== Drosophila melanogaster CRAT (Carnitine O-Acetyl-Transferase, isoform A) [Q9VI16] ==

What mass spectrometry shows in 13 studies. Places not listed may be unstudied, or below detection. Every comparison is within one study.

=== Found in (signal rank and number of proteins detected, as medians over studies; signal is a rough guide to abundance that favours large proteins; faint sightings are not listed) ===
flight muscle  rank 280 of 2200 (1 study)
head  rank 770 of 5300 (3 studies, 620 to 1100)
midgut  rank 560 of 1900 (2 studies, 370 to 740)
whole body  rank 890 of 4300 (2 studies, 820 to 960)
prepupa  rank 1300 of 6900 (1 study)
larva  rank 1100 of 5100 (2 studies, 780 to 1500)
testis  rank 1400 of 5700 (1 study)
S2R+ cells  rank 2500 of 4200 (1 study)

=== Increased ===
P. entomophila infection (6 h) vs uninfected, in dissected guts of adult male Drosophila melanogaster: 1.7x (n=5)
P. entomophila infection (16 h) vs uninfected, in dissected guts of adult male Drosophila melanogaster: 1.6x (n=5)
P. entomophila infection (16 h) vs uninfected, in dissected guts of adult female Drosophila melanogaster: 2.6x (n=5)

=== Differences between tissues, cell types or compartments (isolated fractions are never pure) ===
jump muscle vs flight muscle, in Drosophila melanogaster: 4.6x lower (n=2)